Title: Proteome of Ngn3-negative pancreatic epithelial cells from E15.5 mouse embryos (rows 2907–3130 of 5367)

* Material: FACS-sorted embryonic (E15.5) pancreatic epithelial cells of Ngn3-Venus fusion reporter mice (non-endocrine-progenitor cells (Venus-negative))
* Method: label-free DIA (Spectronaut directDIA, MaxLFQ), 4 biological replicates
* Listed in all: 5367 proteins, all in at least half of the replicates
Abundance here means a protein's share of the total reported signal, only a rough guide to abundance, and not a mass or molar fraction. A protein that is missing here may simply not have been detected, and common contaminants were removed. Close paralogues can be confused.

rank	gene	name	abundance (ppm)	found_in
2907	Dhcr7	7-dehydrocholesterol reductase	26	4/4
2908	Dnajc17	DnaJ homolog subfamily C member 17	26	4/4
2909	Map2k4	Dual specificity mitogen-activated protein kinase kinase 4	26	4/4
2910	Prss8	Prostasin	26	4/4
2911	Spcs1	Isoform of Q9D958, Microsomal signal peptidase 12 kDa subunit	26	4/4
2912	Rabep2	Rab GTPase-binding effector protein 2	26	4/4
2913	Clcc1	Chloride channel CLIC-like protein 1	26	4/4
2914	Psmg4	Proteasome assembly chaperone 4	26	4/4
2915	Rhob	Rho-related GTP-binding protein RhoB	26	4/4
2916	Wdr73	Integrator complex assembly factor WDR73	26	4/4
2917	Lcmt1	Leucine carboxyl methyltransferase 1	26	4/4
2918	Tox4	TOX high mobility group box family member 4	26	4/4
2919	Gak	Cyclin-G-associated kinase	26	4/4
2920	Lnpk	Endoplasmic reticulum junction formation protein lunapark	26	4/4
2921	Gosr2	Golgi SNAP receptor complex member 2	26	4/4
2922	Ints6	Integrator complex subunit 6	26	4/4
2923	Taf8	Transcription initiation factor TFIID subunit 8	26	4/4
2924	Cd1d1	Antigen-presenting glycoprotein CD1d1	26	4/4
2925	Chac2	Putative glutathione-specific gamma-glutamylcyclotransferase 2	26	4/4
2926	Tcf3	Transcription factor E2-alpha	26	4/4
2927	Armcx3	Armadillo repeat-containing X-linked protein 3	26	4/4
2928	Ptprk	Isoform of P35822, Protein-tyrosine-phosphatase	26	4/4
2929	Pgap1	GPI inositol-deacylase	26	4/4
2930	Golph3l	Golgi phosphoprotein 3-like	26	4/4
2931	Pih1d1	PIH1 domain-containing protein 1	26	4/4
2932	Qtrt1	Queuine tRNA-ribosyltransferase catalytic subunit 1	26	4/4
2933	Abcf3	ATP-binding cassette sub-family F member 3	26	4/4
2934	Rps6kb1	Ribosomal protein S6 kinase beta-1	26	4/4
2935	Cog5	Conserved oligomeric Golgi complex subunit 5	26	4/4
2936	Nxn	Nucleoredoxin	26	4/4
2937	Endog	Endonuclease G, mitochondrial	26	4/4
2938	Wdr75	WD repeat-containing protein 75	26	4/4
2939	Ephb4	Ephrin type-B receptor 4	26	4/4
2940	Nop10	H/ACA ribonucleoprotein complex subunit 3	26	4/4
2941	Lss	Lanosterol synthase	26	4/4
2942	Mrpl39	Large ribosomal subunit protein mL39	26	4/4
2943	Lsm14b	Protein LSM14 homolog B	26	4/4
2944	Slk	STE20-like serine/threonine-protein kinase	26	4/4
2945	Prorp	Mitochondrial ribonuclease P catalytic subunit	26	4/4
2946	Zfp362	Zinc finger protein 362	26	4/4
2947	Dctn4	Dynactin subunit 4	26	4/4
2948	Slc25a10	Mitochondrial dicarboxylate carrier	26	4/4
2949	Mta1	Metastasis-associated protein MTA1	26	4/4
2950	Iapp	Islet amyloid polypeptide	26	2/4
2951	Gm49510	Gm49510 readthrough, Predicted gene, 49510	26	4/4
2952	Pip4k2c	Phosphatidylinositol 5-phosphate 4-kinase type-2 gamma	26	4/4
2953	Shtn1	Shootin-1	26	4/4
2954	Gtf2f1	General transcription factor IIF subunit 1	26	4/4
2955	Ngly1	Peptide-N(4)-(N-acetyl-beta-glucosaminyl)asparagine amidase	26	4/4
2956	Lrrfip2	Isoform of Q91WK0, Leucine-rich repeat flightless-interacting protein 2	26	4/4
2957	Slc4a1ap	FHA domain-containing protein	26	4/4
2958	Trmt5	tRNA (guanine(37)-N(1))-methyltransferase	26	4/4
2959	Cdk7	Cyclin-dependent kinase 7	26	4/4
2960	Chlsn	Cholesin	26	4/4
2961	Cntfr	Ciliary neurotrophic factor receptor subunit alpha	26	3/4
2962	Clp1	Polyribonucleotide 5'-hydroxyl-kinase Clp1	26	4/4
2963	Cryl1	Lambda-crystallin homolog	26	4/4
2964	Mvk	Mevalonate kinase	26	4/4
2965	Ccnb1	G2/mitotic-specific cyclin-B1	26	4/4
2966	Max	Protein max	25	4/4
2967	Ncbp3	Nuclear cap-binding protein subunit 3	25	4/4
2968	Rragc	Ras-related GTP-binding protein C	25	4/4
2969	Manba	Beta-mannosidase	25	4/4
2970	Eef1akmt1	EEF1A lysine methyltransferase 1	25	4/4
2971	Rrp1b	Ribosomal RNA processing protein 1 homolog B	25	4/4
2972	Ap3d1	AP-3 complex subunit delta-1	25	4/4
2973	Bckdk	Branched-chain alpha-ketoacid dehydrogenase kinase	25	4/4
2974	Hells	Lymphocyte-specific helicase	25	4/4
2975	Utp6	U3 small nucleolar RNA-associated protein 6 homolog	25	4/4
2976	Rcor1	REST corepressor 1	25	4/4
2977	Mcam	Cell surface glycoprotein MUC18	25	4/4
2978	Tmem70	Transmembrane protein 70, mitochondrial	25	4/4
2979	Cetn2	Centrin-2	25	4/4
2980	Eif2b4	Translation initiation factor eIF2B subunit delta	25	4/4
2981	Aldh1a2	Retinal dehydrogenase 2	25	3/4
2982	Pum3	Pumilio homolog 3	25	4/4
2983	Htatip2	Protein HTATIP2	25	4/4
2984	Taf4	Isoform of E9QAP7, TAFH domain-containing protein	25	4/4
2985	Pou2f3/Pou2f1	POU domain, class 2, transcription factor 3	25	4/4
2986	Gmpr2	GMP reductase 2	25	4/4
2987	Cadm1	Cell adhesion molecule 1	25	4/4
2988	Usp1	Ubiquitin carboxyl-terminal hydrolase 1	25	4/4
2989	Trappc5	Trafficking protein particle complex subunit 5	25	4/4
2990	Prkar2b	cAMP-dependent protein kinase type II-beta regulatory subunit	25	4/4
2991	Pbk	Lymphokine-activated killer T-cell-originated protein kinase	25	4/4
2992	Ciapin1	Anamorsin	25	4/4
2993	Gstt1	Glutathione S-transferase theta-1	25	4/4
2994	Itpr3	Inositol 1,4,5-trisphosphate-gated calcium channel ITPR3	25	4/4
2995	Rgn	Regucalcin	25	4/4
2996	Naaladl2	N-acetylated alpha-linked acidic dipeptidase-like 2	25	4/4
2997	Rpp30	Ribonuclease P protein subunit p30	25	4/4
2998	Exoc1	Exocyst complex component 1	25	4/4
2999	Mrps2	Small ribosomal subunit protein uS2m	25	4/4
3000	Msra	Mitochondrial peptide methionine sulfoxide reductase	25	4/4
3001	Slc25a1	Tricarboxylate transport protein, mitochondrial	25	4/4
3002	Dlgap5	Disks large-associated protein 5	25	4/4
3003	Med8	Mediator of RNA polymerase II transcription subunit 8	25	4/4
3004	Cask	Peripheral plasma membrane protein CASK	25	4/4
3005	Ints9	Integrator complex subunit 9	25	4/4
3006	Tbc1d9b	TBC1 domain family member 9B	25	4/4
3007	Golph3	Golgi phosphoprotein 3	25	4/4
3008	Dpp4	Dipeptidyl peptidase 4	25	4/4
3009	Trappc12	Trafficking protein particle complex subunit 12	25	4/4
3010	Eipr1	EARP and GARP complex-interacting protein 1	25	4/4
3011	Tor2a	Torsin-2A	25	4/4
3012	Fam234a	Protein FAM234A	25	4/4
3013	Cep131	Centrosomal protein of 131 kDa	25	4/4
3014	Dffa	DNA fragmentation factor subunit alpha	25	4/4
3015	Emilin1	EMILIN-1	25	4/4
3016	Utrn	Utrophin	25	4/4
3017	Crot	Peroxisomal carnitine O-octanoyltransferase	25	4/4
3018	Echdc3	Enoyl-CoA hydratase domain-containing protein 3, mitochondrial	25	4/4
3019	Nck1	SH2/SH3 adapter protein Nck1	25	4/4
3020	Pold3	DNA polymerase delta subunit 3	25	4/4
3021	Atp6v1d	V-type proton ATPase subunit D	25	4/4
3022	Gdpd1	Lysophospholipase D GDPD1	25	4/4
3023	Capg	Macrophage-capping protein	25	4/4
3024	Mapk14	Mitogen-activated protein kinase 14	25	4/4
3025	Dusp23	Dual specificity protein phosphatase 23	25	4/4
3026	Naa20	N-alpha-acetyltransferase 20	25	4/4
3027	Dnajc24	DnaJ homolog subfamily C member 24	24	4/4
3028	Tmem165	Putative divalent cation/proton antiporter TMEM165	24	4/4
3029	Mtmr2	Phosphatidylinositol-3,5-bisphosphate 3-phosphatase MTMR2	24	4/4
3030	Ptgis	Prostacyclin synthase	24	3/4
3031	Mrps26	Small ribosomal subunit protein mS26	24	4/4
3032	Ces1d	Carboxylesterase 1D	24	4/4
3033	Phf2	Lysine-specific demethylase PHF2	24	4/4
3034	Klc2	Isoform of O88448, Kinesin light chain	24	4/4
3035	Sel1l	Protein sel-1 homolog 1	24	4/4
3036	Tmem167a	Protein kish-A	24	4/4
3037	Mgll	Monoglyceride lipase	24	4/4
3038	Krr1	KRR1 small subunit processome component homolog	24	4/4
3039	Cul5	Cullin-5	24	4/4
3040	Prox1	Prospero homeobox protein 1	24	4/4
3041	Nsa2	Ribosome biogenesis protein NSA2 homolog	24	4/4
3042	Rbm42	RNA-binding protein 42	24	4/4
3043	Ppp5c	Serine/threonine-protein phosphatase 5	24	4/4
3044	Cth	Cystathionine gamma-lyase	24	4/4
3045	Sdf2	Stromal cell-derived factor 2	24	4/4
3046	Mmgt1	ER membrane protein complex subunit 5	24	4/4
3047	Hirip3	HIRA-interacting protein 3	24	4/4
3048	Hnf1b	Hepatocyte nuclear factor 1-beta	24	4/4
3049	Elmo2	Engulfment and cell motility protein 2	24	4/4
3050	Rrp12	RRP12-like protein	24	4/4
3051	Ube2f	NEDD8-conjugating enzyme UBE2F	24	4/4
3052	Mettl13	eEF1A lysine and N-terminal methyltransferase	24	4/4
3053	Rdh14	Retinol dehydrogenase 14	24	4/4
3054	Fxyd6	FXYD domain-containing ion transport regulator 6	24	4/4
3055	Degs1	Sphingolipid delta(4)-desaturase DES1	24	4/4
3056	Zmynd8	Isoform of A2A484, Zinc finger, MYND-type-containing 8	24	4/4
3057	Sf3b4	Splicing factor 3B subunit 4	24	4/4
3058	Prc1	Protein regulator of cytokinesis 1	24	4/4
3059	Snap29	Synaptosomal-associated protein 29	24	4/4
3060	Osbpl9	Oxysterol-binding protein-related protein 9	24	4/4
3061	Cd47	Leukocyte surface antigen CD47	24	4/4
3062	Ift22	Intraflagellar transport protein 22 homolog	24	4/4
3063	Gnl2	Nucleolar GTP-binding protein 2	24	4/4
3064	Fmo2	Dimethylaniline monooxygenase [N-oxide-forming] 2	24	4/4
3065	Pbld1	Phenazine biosynthesis-like domain-containing protein 1	24	4/4
3066	Atrx	Transcriptional regulator ATRX	24	4/4
3067	Aldh1a7	Aldehyde dehydrogenase, cytosolic 1	24	4/4
3068	Ptp4a2	Protein tyrosine phosphatase type IVA 2	24	4/4
3069	Ogdhl	Isoform of E9Q7L0, Transket_pyr domain-containing protein	24	4/4
3070	Eml2	Echinoderm microtubule-associated protein-like 2	24	4/4
3071	MGI:2138299	Ashwin	24	4/4
3072	Maob	Amine oxidase [flavin-containing] B	24	4/4
3073	Ubqln4	Ubiquilin-4	24	4/4
3074	Eefsec	Selenocysteine-specific elongation factor	24	4/4
3075	Rbpms	RNA-binding protein with multiple splicing	24	4/4
3076	Mrpl1	Large ribosomal subunit protein uL1m	24	4/4
3077	Nelfe	Negative elongation factor E	24	4/4
3078	Chka	Choline kinase alpha	24	3/4
3079	Brcc3	Lys-63-specific deubiquitinase BRCC36	24	4/4
3080	Smad4	Mothers against decapentaplegic homolog 4	23	4/4
3081	Sec24a	Protein transport protein Sec24A	23	4/4
3082	Rprd1a	Regulation of nuclear pre-mRNA domain-containing protein 1A	23	4/4
3083	Hccs	Holocytochrome c-type synthase	23	4/4
3084	Arid1b	AT-rich interactive domain-containing protein 1B	23	4/4
3085	Thtpa	Thiamine-triphosphatase	23	4/4
3086	Ppan	Suppressor of SWI4 1 homolog	23	4/4
3087	Scg2	Secretogranin-2	23	3/4
3088	Clip1	CAP-Gly domain-containing linker protein 1	23	4/4
3089	Dhx37	DEAH (Asp-Glu-Ala-His) box polypeptide 37	23	4/4
3090	Rtl8b	DUF4939 domain-containing protein	23	4/4
3091	Coq4	Ubiquinone biosynthesis protein COQ4 homolog, mitochondrial	23	4/4
3092	Palld	Palladin	23	4/4
3093	MGI:2385132	Splicing factor C9orf78 homolog	23	4/4
3094	Tacc1	Transforming acidic coiled-coil-containing protein 1	23	4/4
3095	Mbd3	Methyl-CpG-binding domain protein 3	23	4/4
3096	Ubxn4	UBX domain-containing protein 4	23	4/4
3097	Tmem263	Transmembrane protein 263	23	4/4
3098	Fntb	Protein farnesyltransferase subunit beta	23	4/4
3099	Atp6v0a1	V-type proton ATPase 116 kDa subunit a 1	23	4/4
3100	Arfgef3	Brefeldin A-inhibited guanine nucleotide-exchange protein 3	23	4/4
3101	Ppp2r5d	Serine/threonine-protein phosphatase 2A 56 kDa regulatory subunit	23	4/4
3102	Tha1	Beta_elim_lyase domain-containing protein	23	4/4
3103	Fhl1	Four and a half LIM domains protein 1	23	4/4
3104	Myl9	Myosin regulatory light polypeptide 9	23	4/4
3105	Nedd4l	Isoform of Q8CFI0, HECT-type E3 ubiquitin transferase	23	4/4
3106	Llgl1	Lethal(2) giant larvae protein homolog 1	23	4/4
3107	Clpb	Mitochondrial disaggregase	23	4/4
3108	Vps72	Vacuolar protein sorting-associated protein 72 homolog	23	4/4
3109	Trim32	E3 ubiquitin-protein ligase TRIM32	23	4/4
3110	Phip	PH-interacting protein	23	4/4
3111	Rrp7a	Ribosomal RNA-processing protein 7 homolog A	23	4/4
3112	Nop14	Nucleolar protein 14	23	4/4
3113	Gpkow	G-patch domain and KOW motifs-containing protein	23	4/4
3114	Homer1	Homer protein homolog 1	23	4/4
3115	Aurka	Aurora kinase A	23	4/4
3116	Phf14	PHD finger protein 14	23	4/4
3117	Ecsit	Evolutionarily conserved signaling intermediate in Toll pathway, mitochondrial	23	4/4
3118	Dock1	Dedicator of cytokinesis protein 1	23	4/4
3119	Tagln	Transgelin	23	3/4
3120	Retreg2	Reticulophagy regulator 2	23	4/4
3121	Mtor	Serine/threonine-protein kinase mTOR	23	4/4
3122	Ghitm	Growth hormone-inducible transmembrane protein	23	4/4
3123	Cav1	Caveolin-1	23	4/4
3124	Bms1	Bms1-type G domain-containing protein	23	4/4
3125	Fzd7	Frizzled-7	23	4/4
3126	Bcam	Basal cell adhesion molecule	23	4/4
3127	Dlgap4	Disks large-associated protein 4	23	4/4
3128	Micos13	MICOS complex subunit MIC13	23	4/4
3129	Stx4	Syntaxin-4	23	4/4
3130	Bad	Bcl2-associated agonist of cell death	23	4/4